Proteome of FACS-sorted muscle stem cells from hind limb muscles of old sham-operated mice [1-346 of 4845]

Muscle stem cells (satellite cells) were sorted by flow cytometry as live α7-integrin-positive cells negative for Sca-1, CD11b, CD31 and CD45. They came from enzymatically dissociated hind limb muscles of old male C57BL/6J mice 21 days after a sham operation. Sham surgery is the control for unilateral sciatic nerve transection, which denervates the lower hind limb muscles.

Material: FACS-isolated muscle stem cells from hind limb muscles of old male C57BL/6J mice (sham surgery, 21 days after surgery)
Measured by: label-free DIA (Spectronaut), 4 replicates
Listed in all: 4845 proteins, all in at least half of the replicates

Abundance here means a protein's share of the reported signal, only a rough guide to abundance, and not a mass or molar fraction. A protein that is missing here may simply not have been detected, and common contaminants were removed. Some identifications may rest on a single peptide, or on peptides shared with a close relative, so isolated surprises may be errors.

| rank | gene | protein | share (%) | found in |
| --- | --- | --- | --- | --- |
| 1 | H4c1 | Histone H4 | 2.5 | 4/4 |
| 2 | H1-4 | Histone H1.4 | 2 | 4/4 |
| 3 | H2bc9/H2bc4 | Histone H2B type 1-H | 1.8 | 4/4 |
| 4 | H1-0 | Histone H1.0 | 1.4 | 4/4 |
| 5 | Uba52 | Ubiquitin-ribosomal protein eL40 fusion protein | 1.3 | 4/4 |
| 6 | H3c2 | Histone H3.2 | 1.1 | 4/4 |
| 7 | Gapdh | Glyceraldehyde-3-phosphate dehydrogenase | 0.77 | 4/4 |
| 8 | Atp5f1a | ATP synthase F(1) complex subunit alpha, mitochondrial | 0.73 | 4/4 |
| 9 | Lmna | Prelamin-A/C | 0.72 | 4/4 |
| 10 | Gstm1 | Glutathione S-transferase Mu 1 | 0.7 | 4/4 |
| 11 | Ubb/Ubc | Polyubiquitin-B | 0.6 | 4/4 |
| 12 | Vim | Vimentin | 0.59 | 4/4 |
| 13 | Anxa5 | Annexin A5 | 0.46 | 4/4 |
| 14 | Anxa2 | Annexin A2 | 0.44 | 4/4 |
| 15 | H1-2 | Histone H1.2 | 0.39 | 4/4 |
| 16 | Slc25a5 | ADP/ATP translocase 2 | 0.37 | 4/4 |
| 17 | H1-3 | Histone H1.3 | 0.36 | 4/4 |
| 18 | Myh4 | Myosin-4 | 0.35 | 4/4 |
| 19 | Sod1 | Superoxide dismutase [Cu-Zn] | 0.34 | 4/4 |
| 20 | Ckm | Creatine kinase M-type | 0.32 | 4/4 |
| 21 | Hsp90ab1 | Heat shock protein HSP 90-beta | 0.32 | 4/4 |
| 22 | Hnrnpu | Heterogeneous nuclear ribonucleoprotein U | 0.31 | 4/4 |
| 23 | S100a6 | Protein S100-A6 | 0.31 | 4/4 |
| 24 | Acta2 | Actin, aortic smooth muscle | 0.31 | 4/4 |
| 25 | Eef1a1 | Elongation factor 1-alpha 1 | 0.31 | 4/4 |
| 26 | Lmnb1 | Lamin-B1 | 0.3 | 4/4 |
| 27 | Eno1 | Alpha-enolase | 0.29 | 4/4 |
| 28 | Macroh2a1 | Core histone macro-H2A.1 | 0.29 | 4/4 |
| 29 | Crip1 | Cysteine-rich protein 1 | 0.29 | 4/4 |
| 30 | Atp5f1b | ATP synthase F(1) complex catalytic subunit beta, mitochondrial | 0.28 | 4/4 |
| 31 | Calm1 | Calmodulin | 0.27 | 4/4 |
| 32 | Akr1b1 | Aldo-keto reductase family 1 member B1 | 0.27 | 4/4 |
| 33 | Mri1 | Methylthioribose-1-phosphate isomerase | 0.27 | 4/4 |
| 34 | Pkm | Pyruvate kinase PKM | 0.26 | 4/4 |
| 35 | Psmd7 | 26S proteasome non-ATPase regulatory subunit 7 | 0.26 | 4/4 |
| 36 | Pdia3 | Protein disulfide-isomerase A3 | 0.26 | 4/4 |
| 37 | Cavin1 | Caveolae-associated protein 1 | 0.25 | 4/4 |
| 38 | H1-5 | Histone H1.5 | 0.25 | 4/4 |
| 39 | Des | Desmin | 0.25 | 4/4 |
| 40 | Lama2 | Laminin subunit alpha-2 | 0.25 | 4/4 |
| 41 | Lmnb2 | Lamin-B2 | 0.25 | 4/4 |
| 42 | Hmgb1 | High mobility group protein B1 | 0.24 | 4/4 |
| 43 | S100a10 | Protein S100-A10 | 0.24 | 4/4 |
| 44 | Dcp1a | mRNA-decapping enzyme 1A | 0.24 | 4/4 |
| 45 | Hspa8 | Heat shock cognate 71 kDa protein | 0.24 | 4/4 |
| 46 | Hnrnpa3 | Heterogeneous nuclear ribonucleoprotein A3 | 0.24 | 4/4 |
| 47 | Hnrnpa2b1 | Heterogeneous nuclear ribonucleoproteins A2/B1 | 0.24 | 4/4 |
| 48 | Myl1 | Myosin light chain 1/3, skeletal muscle isoform | 0.23 | 4/4 |
| 49 | Ncl | Nucleolin | 0.23 | 4/4 |
| 50 | Ran | GTP-binding nuclear protein Ran | 0.22 | 4/4 |
| 51 | B4galnt4 | N-acetyl-beta-glucosaminyl-glycoprotein 4-beta-N-acetylgalactosaminyltransferase 1 | 0.22 | 4/4 |
| 52 | H2az1/H2az2 | Histone H2A.Z | 0.21 | 4/4 |
| 53 | Ehd2 | EH domain-containing protein 2 | 0.21 | 4/4 |
| 54 | Hspa1l | Heat shock 70 kDa protein 1-like | 0.21 | 4/4 |
| 55 | Lama1 | Laminin subunit alpha-1 | 0.21 | 4/4 |
| 56 | Flna | Filamin-A | 0.21 | 4/4 |
| 57 | Cavin2 | Caveolae-associated protein 2 | 0.21 | 4/4 |
| 58 | Mdh2 | Malate dehydrogenase, mitochondrial | 0.21 | 4/4 |
| 59 | Mecp2 | Methyl-CpG-binding protein 2 | 0.21 | 4/4 |
| 60 | Calr | Calreticulin | 0.21 | 4/4 |
| 61 | Myh11 | Myosin-11 | 0.2 | 4/4 |
| 62 | Lamb2 | Laminin subunit beta-2 | 0.2 | 4/4 |
| 63 | Aldoa | Fructose-bisphosphate aldolase A | 0.2 | 4/4 |
| 64 | Anxa6 | Annexin A6 | 0.2 | 4/4 |
| 65 | Cript | Cysteine-rich PDZ-binding protein | 0.2 | 4/4 |
| 66 | Mdh1 | Malate dehydrogenase, cytoplasmic | 0.2 | 4/4 |
| 67 | H1-1 | Histone H1.1 | 0.19 | 4/4 |
| 68 | Actbl2 | Beta-actin-like protein 2 | 0.19 | 4/4 |
| 69 | Aco2 | Aconitate hydratase, mitochondrial | 0.19 | 4/4 |
| 70 | Ptms | Parathymosin | 0.19 | 4/4 |
| 71 | Ldha | L-lactate dehydrogenase A chain | 0.19 | 4/4 |
| 72 | Atxn1 | Ataxin-1 | 0.18 | 4/4 |
| 73 | Ahcy | Adenosylhomocysteinase | 0.18 | 4/4 |
| 74 | Cav1 | Caveolin-1 | 0.18 | 4/4 |
| 75 | Tubb4b | Tubulin beta-4B chain | 0.18 | 4/4 |
| 76 | Dpysl2 | Dihydropyrimidinase-related protein 2 | 0.18 | 4/4 |
| 77 | Dlat | Dihydrolipoyllysine-residue acetyltransferase component of pyruvate dehydrogenase complex, mitochondrial | 0.17 | 4/4 |
| 78 | Ywhag | 14-3-3 protein gamma | 0.17 | 4/4 |
| 79 | Cfl1 | Cofilin-1 | 0.17 | 4/4 |
| 80 | Nid1 | Nidogen-1 | 0.17 | 4/4 |
| 81 | Atp2a1 | Sarcoplasmic/endoplasmic reticulum calcium ATPase 1 | 0.17 | 4/4 |
| 82 | Myh8 | Myosin-8 | 0.16 | 4/4 |
| 83 | Myl3 | Myosin light chain 3 | 0.16 | 4/4 |
| 84 | Cs | Citrate synthase, mitochondrial | 0.16 | 4/4 |
| 85 | Prdx6 | Peroxiredoxin-6 | 0.16 | 4/4 |
| 86 | Eef2 | Elongation factor 2 | 0.16 | 4/4 |
| 87 | Gsn | Gelsolin | 0.16 | 4/4 |
| 88 | Aldh2 | Aldehyde dehydrogenase, mitochondrial | 0.16 | 4/4 |
| 89 | Ppia | Peptidyl-prolyl cis-trans isomerase A | 0.16 | 4/4 |
| 90 | Myh7 | Myosin-7 | 0.16 | 4/4 |
| 91 | Ehd1 | EH domain-containing protein 1 | 0.16 | 4/4 |
| 92 | Gapdhs | Glyceraldehyde-3-phosphate dehydrogenase, testis-specific | 0.16 | 4/4 |
| 93 | P4hb | Protein disulfide-isomerase | 0.15 | 4/4 |
| 94 | Tpi1 | Triosephosphate isomerase | 0.15 | 4/4 |
| 95 | Pebp1 | Phosphatidylethanolamine-binding protein 1 | 0.15 | 4/4 |
| 96 | Septin7 | Septin-7 | 0.15 | 4/4 |
| 97 | Lamc1 | Laminin subunit gamma-1 | 0.15 | 4/4 |
| 98 | Srsf2 | Serine/arginine-rich splicing factor 2 | 0.15 | 4/4 |
| 99 | Hnrnpab | Heterogeneous nuclear ribonucleoprotein A/B | 0.15 | 4/4 |
| 100 | Myh10 | Myosin-10 | 0.15 | 4/4 |
| 101 | Hspa5 | Endoplasmic reticulum chaperone BiP | 0.15 | 4/4 |
| 102 | Tubb2a | Tubulin beta-2A chain | 0.15 | 4/4 |
| 103 | Myl6b | Myosin light chain 6B | 0.14 | 4/4 |
| 104 | Hsd11b1 | 11-beta-hydroxysteroid dehydrogenase 1 | 0.14 | 4/4 |
| 105 | Vcl | Vinculin | 0.14 | 4/4 |
| 106 | Acta1 | Actin, alpha skeletal muscle | 0.14 | 4/4 |
| 107 | Dld | Dihydrolipoyl dehydrogenase, mitochondrial | 0.14 | 4/4 |
| 108 | Acat1 | Acetyl-CoA acetyltransferase, mitochondrial | 0.14 | 4/4 |
| 109 | Fus | RNA-binding protein FUS | 0.14 | 4/4 |
| 110 | Adh1 | Alcohol dehydrogenase 1 | 0.14 | 4/4 |
| 111 | Hadhb | Trifunctional enzyme subunit beta, mitochondrial | 0.14 | 4/4 |
| 112 | Hsp90b1 | Endoplasmin | 0.14 | 4/4 |
| 113 | Khsrp | Far upstream element-binding protein 2 | 0.14 | 4/4 |
| 114 | Btg3 | Protein BTG3 | 0.14 | 4/4 |
| 115 | Myh3 | Myosin-3 | 0.13 | 4/4 |
| 116 | Arhgdia | Rho GDP-dissociation inhibitor 1 | 0.13 | 4/4 |
| 117 | Hspe1 | 10 kDa heat shock protein, mitochondrial | 0.13 | 4/4 |
| 118 | Sfpq | Splicing factor, proline- and glutamine-rich | 0.13 | 4/4 |
| 119 | Myl6 | Myosin light polypeptide 6 | 0.13 | 4/4 |
| 120 | Sntb2 | Beta-2-syntrophin | 0.13 | 4/4 |
| 121 | Etfb | Electron transfer flavoprotein subunit beta | 0.12 | 4/4 |
| 122 | Hnrnpd | Heterogeneous nuclear ribonucleoprotein D0 | 0.12 | 4/4 |
| 123 | Slc25a3 | Solute carrier family 25 member 3 | 0.12 | 4/4 |
| 124 | Aoc3 | Amine oxidase [copper-containing] 3 | 0.12 | 4/4 |
| 125 | Ndrg2 | Protein NDRG2 | 0.12 | 4/4 |
| 126 | Hint1 | Adenosine 5'-monophosphoramidase HINT1 | 0.12 | 4/4 |
| 127 | Serpinb6 | Serpin B6 | 0.12 | 4/4 |
| 128 | Lgals1 | Galectin-1 | 0.12 | 4/4 |
| 129 | Prdx1 | Peroxiredoxin-1 | 0.12 | 4/4 |
| 130 | Rps3a | Small ribosomal subunit protein eS1 | 0.12 | 4/4 |
| 131 | Vdac2 | Non-selective voltage-gated ion channel VDAC2 | 0.12 | 4/4 |
| 132 | Atp1a2 | Sodium/potassium-transporting ATPase subunit alpha-2 | 0.12 | 4/4 |
| 133 | Hnrnpm | Heterogeneous nuclear ribonucleoprotein M | 0.12 | 4/4 |
| 134 | Npm1 | Nucleophosmin | 0.12 | 4/4 |
| 135 | Srsf1 | Serine/arginine-rich splicing factor 1 | 0.12 | 4/4 |
| 136 | S100a11 | Protein S100-A11 | 0.12 | 4/4 |
| 137 | Crip2 | Cysteine-rich protein 2 | 0.12 | 4/4 |
| 138 | Ssrp1 | FACT complex subunit SSRP1 | 0.11 | 4/4 |
| 139 | Park7 | Parkinson disease protein 7 homolog | 0.11 | 4/4 |
| 140 | Hnrnpa1 | Heterogeneous nuclear ribonucleoprotein A1 | 0.11 | 4/4 |
| 141 | Myh9 | Myosin-9 | 0.11 | 4/4 |
| 142 | Tkt | Transketolase | 0.11 | 4/4 |
| 143 | Cltc | Clathrin heavy chain 1 | 0.11 | 4/4 |
| 144 | Tubb5 | Tubulin beta-5 chain | 0.11 | 4/4 |
| 145 | Fabp4 | Fatty acid-binding protein, adipocyte | 0.11 | 4/4 |
| 146 | Atp5me | ATP synthase F(0) complex subunit e, mitochondrial | 0.11 | 4/4 |
| 147 | Pgk1 | Phosphoglycerate kinase 1 | 0.11 | 4/4 |
| 148 | Rps16 | Small ribosomal subunit protein uS9 | 0.11 | 4/4 |
| 149 | Mpz | Myelin protein P0 | 0.11 | 4/4 |
| 150 | Nelfe | Negative elongation factor E | 0.1 | 4/4 |
| 151 | Cfl2 | Cofilin-2 | 0.1 | 4/4 |
| 152 | Myh6 | Myosin-6 | 0.1 | 4/4 |
| 153 | Atp5po | ATP synthase peripheral stalk subunit OSCP, mitochondrial | 0.1 | 4/4 |
| 154 | Aldh3a1 | Aldehyde dehydrogenase, dimeric NADP-preferring | 0.1 | 4/4 |
| 155 | Pvalb | Parvalbumin alpha | 0.1 | 4/4 |
| 156 | Rps14 | Small ribosomal subunit protein uS11 | 0.1 | 4/4 |
| 157 | Rps18 | Small ribosomal subunit protein uS13 | 0.1 | 4/4 |
| 158 | Tmpo | Lamina-associated polypeptide 2, isoforms alpha/zeta | 0.1 | 4/4 |
| 159 | Mylk | Myosin light chain kinase, smooth muscle | 0.1 | 4/4 |
| 160 | Srsf4 | Serine/arginine-rich splicing factor 4 | 0.1 | 4/4 |
| 161 | Pcbp1 | Poly(rC)-binding protein 1 | 0.097 | 4/4 |
| 162 | Cyb5r3 | NADH-cytochrome b5 reductase 3 | 0.097 | 4/4 |
| 163 | Decr1 | 2,4-dienoyl-CoA reductase [(3E)-enoyl-CoA-producing], mitochondrial | 0.097 | 4/4 |
| 164 | Slc25a4 | ADP/ATP translocase 1 | 0.097 | 4/4 |
| 165 | Hspa9 | Stress-70 protein, mitochondrial | 0.096 | 4/4 |
| 166 | Rbmx | RNA-binding motif protein, X chromosome | 0.096 | 4/4 |
| 167 | Lamb1 | Laminin subunit beta-1 | 0.095 | 4/4 |
| 168 | Tubb2b | Tubulin beta-2B chain | 0.095 | 4/4 |
| 169 | Dnajc14 | DnaJ homolog subfamily C member 14 | 0.094 | 3/4 |
| 170 | Ephx1 | Epoxide hydrolase 1 | 0.094 | 4/4 |
| 171 | Rsu1 | Ras suppressor protein 1 | 0.094 | 4/4 |
| 172 | Rpsa | Small ribosomal subunit protein uS2 | 0.093 | 4/4 |
| 173 | Rpl27 | Large ribosomal subunit protein eL27 | 0.093 | 4/4 |
| 174 | Atp5f1c | ATP synthase F(1) complex subunit gamma, mitochondrial | 0.093 | 4/4 |
| 175 | Hist2h2aa1 | Histone H2A type 2-A | 0.093 | 4/4 |
| 176 | Sri | Sorcin | 0.092 | 4/4 |
| 177 | Myl12b | Myosin regulatory light chain 12B | 0.092 | 4/4 |
| 178 | Sptbn1 | Spectrin beta chain, non-erythrocytic 1 | 0.092 | 4/4 |
| 179 | Prdx5 | Peroxiredoxin-5, mitochondrial | 0.091 | 4/4 |
| 180 | Fth1 | Ferritin heavy chain | 0.091 | 4/4 |
| 181 | Ddx39a | ATP-dependent RNA helicase DDX39A | 0.091 | 4/4 |
| 182 | Hnrnpul2 | Heterogeneous nuclear ribonucleoprotein U-like protein 2 | 0.09 | 4/4 |
| 183 | Ywhaz | 14-3-3 protein zeta/delta | 0.09 | 4/4 |
| 184 | Psap | Prosaposin | 0.089 | 4/4 |
| 185 | Rps3 | Small ribosomal subunit protein uS3 | 0.089 | 4/4 |
| 186 | Got2 | Aspartate aminotransferase, mitochondrial | 0.089 | 4/4 |
| 187 | Atp5pd | ATP synthase peripheral stalk subunit d, mitochondrial | 0.088 | 4/4 |
| 188 | Pcbp2 | Poly(rC)-binding protein 2 | 0.088 | 4/4 |
| 189 | Rdx | Radixin | 0.087 | 4/4 |
| 190 | Atp5f1e | ATP synthase F(1) complex subunit epsilon, mitochondrial | 0.087 | 4/4 |
| 191 | Ldhb | L-lactate dehydrogenase B chain | 0.086 | 4/4 |
| 192 | Myh1 | Myosin-1 | 0.086 | 4/4 |
| 193 | Lasp1 | LIM and SH3 domain protein 1 | 0.085 | 4/4 |
| 194 | Casq1 | Calsequestrin-1 | 0.084 | 4/4 |
| 195 | Tagln2 | Transgelin-2 | 0.083 | 4/4 |
| 196 | Rps17 | Small ribosomal subunit protein eS17 | 0.083 | 4/4 |
| 197 | Cox5b | Cytochrome c oxidase subunit 5B, mitochondrial | 0.083 | 4/4 |
| 198 | Hnrnpk | Heterogeneous nuclear ribonucleoprotein K | 0.083 | 4/4 |
| 199 | Gstp1 | Glutathione S-transferase P 1 | 0.082 | 4/4 |
| 200 | Mtco2 | Cytochrome c oxidase subunit 2 | 0.082 | 4/4 |
| 201 | Rac1 | Ras-related C3 botulinum toxin substrate 1 | 0.081 | 4/4 |
| 202 | Prdm16 | Histone-lysine N-methyltransferase PRDM16 | 0.081 | 4/4 |
| 203 | Apex1 | DNA repair nuclease/redox regulator APEX1 | 0.081 | 4/4 |
| 204 | Ddx5 | Probable ATP-dependent RNA helicase DDX5 | 0.08 | 4/4 |
| 205 | Vat1 | Synaptic vesicle membrane protein VAT-1 homolog | 0.08 | 4/4 |
| 206 | Ptma | Prothymosin alpha | 0.08 | 4/4 |
| 207 | Sptan1 | Spectrin alpha chain, non-erythrocytic 1 | 0.08 | 4/4 |
| 208 | Sarnp | SAP domain-containing ribonucleoprotein | 0.08 | 4/4 |
| 209 | Pgrmc1 | Membrane-associated progesterone receptor component 1 | 0.079 | 4/4 |
| 210 | Golga2 | Golgin subfamily A member 2 | 0.079 | 4/4 |
| 211 | Tpm1 | Tropomyosin alpha-1 chain | 0.079 | 4/4 |
| 212 | Rplp2 | Large ribosomal subunit protein P2 | 0.079 | 4/4 |
| 213 | Txn | Thioredoxin | 0.079 | 4/4 |
| 214 | Rpl38 | Large ribosomal subunit protein eL38 | 0.078 | 4/4 |
| 215 | Myo1c | Unconventional myosin-Ic | 0.078 | 4/4 |
| 216 | Rps25 | Small ribosomal subunit protein eS25 | 0.078 | 4/4 |
| 217 | Gstm2 | Glutathione S-transferase Mu 2 | 0.078 | 4/4 |
| 218 | Hspd1 | 60 kDa heat shock protein, mitochondrial | 0.078 | 4/4 |
| 219 | Cycs | Cytochrome c, somatic | 0.078 | 4/4 |
| 220 | Actn4 | Alpha-actinin-4 | 0.078 | 4/4 |
| 221 | Dhx9 | ATP-dependent RNA helicase A | 0.077 | 4/4 |
| 222 | Dusp3 | Dual specificity protein phosphatase 3 | 0.077 | 4/4 |
| 223 | Msn | Moesin | 0.077 | 4/4 |
| 224 | Nucks1 | Nuclear ubiquitous casein and cyclin-dependent kinase substrate 1 | 0.077 | 4/4 |
| 225 | Cnn3 | Calponin-3 | 0.077 | 4/4 |
| 226 | Ewsr1 | RNA-binding protein EWS | 0.077 | 4/4 |
| 227 | H2bc26/H2bu2 | Histone H2B type 3-B | 0.077 | 4/4 |
| 228 | Srsf3 | Serine/arginine-rich splicing factor 3 | 0.076 | 4/4 |
| 229 | Snu13 | NHP2-like protein 1 | 0.076 | 4/4 |
| 230 | Kif21b | Kinesin-like protein KIF21B | 0.076 | 4/4 |
| 231 | Tln1 | Talin-1 | 0.076 | 4/4 |
| 232 | Gdi2 | Rab GDP dissociation inhibitor beta | 0.076 | 4/4 |
| 233 | Rap1a | Ras-related protein Rap-1A | 0.076 | 4/4 |
| 234 | Marcks | Myristoylated alanine-rich C-kinase substrate | 0.076 | 4/4 |
| 235 | Hdgfl3 | Hepatoma-derived growth factor-related protein 3 | 0.076 | 4/4 |
| 236 | Ube2n | Ubiquitin-conjugating enzyme E2 N | 0.076 | 4/4 |
| 237 | Pan2 | PAN2-PAN3 deadenylation complex catalytic subunit Pan2 | 0.076 | 4/4 |
| 238 | Dpysl4 | Dihydropyrimidinase-related protein 4 | 0.076 | 4/4 |
| 239 | Tpm2 | Tropomyosin beta chain | 0.075 | 4/4 |
| 240 | Ppib | Peptidyl-prolyl cis-trans isomerase B | 0.075 | 4/4 |
| 241 | Noc3l | Nucleolar complex protein 3 homolog | 0.075 | 4/4 |
| 242 | Rplp0 | Large ribosomal subunit protein uL10 | 0.074 | 4/4 |
| 243 | Ywhae | 14-3-3 protein epsilon | 0.074 | 4/4 |
| 244 | Flnc | Filamin-C | 0.074 | 4/4 |
| 245 | Itpr1 | Inositol 1,4,5-trisphosphate-gated calcium channel ITPR1 | 0.073 | 4/4 |
| 246 | Rps15a | Small ribosomal subunit protein uS8 | 0.073 | 4/4 |
| 247 | Bcam | Basal cell adhesion molecule | 0.073 | 4/4 |
| 248 | Vps72 | Vacuolar protein sorting-associated protein 72 homolog | 0.073 | 4/4 |
| 249 | Csrp1 | Cysteine and glycine-rich protein 1 | 0.073 | 4/4 |
| 250 | Arpc1a | Actin-related protein 2/3 complex subunit 1A | 0.073 | 4/4 |
| 251 | Cnot6l | CCR4-NOT transcription complex subunit 6-like | 0.072 | 4/4 |
| 252 | Rpl26 | Large ribosomal subunit protein uL24 | 0.072 | 4/4 |
| 253 | Rps6 | Small ribosomal subunit protein eS6 | 0.072 | 4/4 |
| 254 | Cd36 | Platelet glycoprotein 4 | 0.072 | 4/4 |
| 255 | Rps9 | Small ribosomal subunit protein uS4 | 0.072 | 4/4 |
| 256 | Arhgdib | Rho GDP-dissociation inhibitor 2 | 0.071 | 4/4 |
| 257 | Golga3 | Golgin subfamily A member 3 | 0.071 | 4/4 |
| 258 | Rpn1 | Dolichyl-diphosphooligosaccharide--protein glycosyltransferase subunit 1 | 0.071 | 4/4 |
| 259 | Rpn2 | Dolichyl-diphosphooligosaccharide--protein glycosyltransferase subunit 2 | 0.071 | 4/4 |
| 260 | Psme1 | Proteasome activator complex subunit 1 | 0.071 | 4/4 |
| 261 | Esyt1 | Extended synaptotagmin-1 | 0.07 | 4/4 |
| 262 | Oat | Ornithine aminotransferase, mitochondrial | 0.07 | 4/4 |
| 263 | Hdgf | Hepatoma-derived growth factor | 0.07 | 4/4 |
| 264 | Rpl8 | Large ribosomal subunit protein uL2 | 0.07 | 4/4 |
| 265 | Rpl11 | Large ribosomal subunit protein uL5 | 0.07 | 4/4 |
| 266 | Rpl22 | Large ribosomal subunit protein eL22 | 0.07 | 4/4 |
| 267 | Stard10 | START domain-containing protein 10 | 0.07 | 4/4 |
| 268 | Rbm3 | RNA-binding protein 3 | 0.07 | 4/4 |
| 269 | Hdhd5 | Haloacid dehalogenase-like hydrolase domain-containing 5 | 0.069 | 4/4 |
| 270 | Map4 | Microtubule-associated protein 4 | 0.069 | 4/4 |
| 271 | Fxyd1 | Phospholemman | 0.069 | 4/4 |
| 272 | Ywhaq | 14-3-3 protein theta | 0.068 | 4/4 |
| 273 | Vcp | Transitional endoplasmic reticulum ATPase | 0.068 | 4/4 |
| 274 | Cox6c | Cytochrome c oxidase subunit 6C | 0.068 | 4/4 |
| 275 | Vdac1 | Non-selective voltage-gated ion channel VDAC1 | 0.068 | 4/4 |
| 276 | Ddx39b | Spliceosome RNA helicase Ddx39b | 0.067 | 4/4 |
| 277 | Aldh6a1 | Methylmalonate-semialdehyde/malonate-semialdehyde dehydrogenase [acylating], mitochondrial | 0.067 | 4/4 |
| 278 | Pdlim4 | PDZ and LIM domain protein 4 | 0.067 | 4/4 |
| 279 | Aars1 | Alanine--tRNA ligase, cytoplasmic | 0.067 | 4/4 |
| 280 | Hnrnpc | Heterogeneous nuclear ribonucleoproteins C1/C2 | 0.067 | 4/4 |
| 281 | Banf1 | Barrier-to-autointegration factor | 0.066 | 4/4 |
| 282 | Taldo1 | Transaldolase | 0.066 | 4/4 |
| 283 | H2ax | Histone H2AX | 0.066 | 4/4 |
| 284 | Septin2 | Septin-2 | 0.065 | 4/4 |
| 285 | Cirbp | Cold-inducible RNA-binding protein | 0.065 | 4/4 |
| 286 | Rbbp4 | Histone-binding protein RBBP4 | 0.065 | 4/4 |
| 287 | Coro1b | Coronin-1B | 0.065 | 4/4 |
| 288 | Tagln | Transgelin | 0.065 | 4/4 |
| 289 | Rab7a | Ras-related protein Rab-7a | 0.064 | 4/4 |
| 290 | Cpsf7 | Cleavage and polyadenylation specificity factor subunit 7 | 0.064 | 4/4 |
| 291 | Pdhb | Pyruvate dehydrogenase E1 component subunit beta, mitochondrial | 0.064 | 4/4 |
| 292 | Tpm4 | Tropomyosin alpha-4 chain | 0.064 | 4/4 |
| 293 | Macroh2a2 | Core histone macro-H2A.2 | 0.064 | 4/4 |
| 294 | Selenbp1 | Methanethiol oxidase | 0.064 | 4/4 |
| 295 | Tinagl1 | Tubulointerstitial nephritis antigen-like | 0.063 | 4/4 |
| 296 | H2ac21 | Histone H2A type 2-B | 0.063 | 4/4 |
| 297 | Erlin1 | Erlin-1 | 0.063 | 4/4 |
| 298 | Hadha | Trifunctional enzyme subunit alpha, mitochondrial | 0.063 | 4/4 |
| 299 | Uqcrfs1 | Cytochrome b-c1 complex subunit Rieske, mitochondrial | 0.062 | 4/4 |
| 300 | Canx | Calnexin | 0.062 | 4/4 |
| 301 | Arhgap35 | Rho GTPase-activating protein 35 | 0.062 | 4/4 |
| 302 | Rps13 | Small ribosomal subunit protein uS15 | 0.062 | 4/4 |
| 303 | Hmgb2 | High mobility group protein B2 | 0.062 | 4/4 |
| 304 | Hivep3 | Transcription factor HIVEP3 | 0.062 | 4/4 |
| 305 | Sumo2 | Small ubiquitin-related modifier 2 | 0.062 | 4/4 |
| 306 | Idh3a | Isocitrate dehydrogenase [NAD] subunit alpha, mitochondrial | 0.061 | 4/4 |
| 307 | Tppp3 | Tubulin polymerization-promoting protein family member 3 | 0.061 | 4/4 |
| 308 | Prdx2 | Peroxiredoxin-2 | 0.061 | 4/4 |
| 309 | Myl9 | Myosin regulatory light polypeptide 9 | 0.061 | 4/4 |
| 310 | Tardbp | TAR DNA-binding protein 43 | 0.061 | 4/4 |
| 311 | Glud1 | Glutamate dehydrogenase 1, mitochondrial | 0.061 | 4/4 |
| 312 | Eftud2 | 116 kDa U5 small nuclear ribonucleoprotein component | 0.06 | 4/4 |
| 313 | Purb | Transcriptional regulator protein Pur-beta | 0.06 | 4/4 |
| 314 | Pgm5 | Phosphoglucomutase-like protein 5 | 0.06 | 4/4 |
| 315 | Arhgap1 | Rho GTPase-activating protein 1 | 0.06 | 4/4 |
| 316 | Itgb1 | Integrin beta-1 | 0.06 | 4/4 |
| 317 | Srsf7 | Serine/arginine-rich splicing factor 7 | 0.06 | 4/4 |
| 318 | Fermt2 | Fermitin family homolog 2 | 0.059 | 4/4 |
| 319 | Acadl | Long-chain specific acyl-CoA dehydrogenase, mitochondrial | 0.059 | 4/4 |
| 320 | Ddx21 | Nucleolar RNA helicase 2 | 0.059 | 4/4 |
| 321 | Usf2 | Upstream stimulatory factor 2 | 0.059 | 4/4 |
| 322 | Rrp1 | Ribosomal RNA processing protein 1 homolog A | 0.059 | 4/4 |
| 323 | Atp5mg | ATP synthase F(0) complex subunit g, mitochondrial | 0.058 | 4/4 |
| 324 | Eif4a1 | Eukaryotic initiation factor 4A-I | 0.058 | 4/4 |
| 325 | Fhl1 | Four and a half LIM domains protein 1 | 0.058 | 4/4 |
| 326 | Hsd17b10 | 3-hydroxyacyl-CoA dehydrogenase type-2 | 0.058 | 4/4 |
| 327 | Ca3 | Carbonic anhydrase 3 | 0.057 | 4/4 |
| 328 | Pgam1 | Phosphoglycerate mutase 1 | 0.057 | 4/4 |
| 329 | Arf3/Arf1 | ADP-ribosylation factor 3 | 0.057 | 4/4 |
| 330 | Emd | Emerin | 0.057 | 4/4 |
| 331 | Pygb | Glycogen phosphorylase, brain form | 0.057 | 4/4 |
| 332 | Rabl3 | Rab-like protein 3 | 0.057 | 4/4 |
| 333 | Cox4i1 | Cytochrome c oxidase subunit 4 isoform 1, mitochondrial | 0.057 | 4/4 |
| 334 | Tpm3 | Tropomyosin alpha-3 chain | 0.057 | 4/4 |
| 335 | Set | Protein SET | 0.056 | 4/4 |
| 336 | Ivd | Isovaleryl-CoA dehydrogenase, mitochondrial | 0.056 | 4/4 |
| 337 | Uqcrc2 | Cytochrome b-c1 complex subunit 2, mitochondrial | 0.056 | 4/4 |
| 338 | Actn1 | Alpha-actinin-1 | 0.056 | 4/4 |
| 339 | Nfia | Nuclear factor 1 A-type | 0.056 | 4/4 |
| 340 | Rpl12 | Large ribosomal subunit protein uL11 | 0.055 | 4/4 |
| 341 | Mif | Macrophage migration inhibitory factor | 0.055 | 4/4 |
| 342 | Wdr1 | WD repeat-containing protein 1 | 0.055 | 4/4 |
| 343 | Gstt1 | Glutathione S-transferase theta-1 | 0.055 | 4/4 |
| 344 | Akr1a1 | Aldo-keto reductase family 1 member A1 | 0.055 | 4/4 |
| 345 | Rps4x | Small ribosomal subunit protein eS4 | 0.054 | 4/4 |
| 346 | Rpl7a | Large ribosomal subunit protein eL8 | 0.054 | 4/4 |

Core and linker histones, lamins, vimentin, annexins and glycolytic enzymes make up much of the top of the list, in keeping with small nucleated cells. Myosin-4 and creatine kinase M, which are myofiber proteins, are also detected at high levels and probably reflect myofiber fragments co-sorted with the stem cells. Laminin α2 from the surrounding basal lamina is also prominent. The study describes its proteomics replicates as technical replicates, so they do not represent independent animals.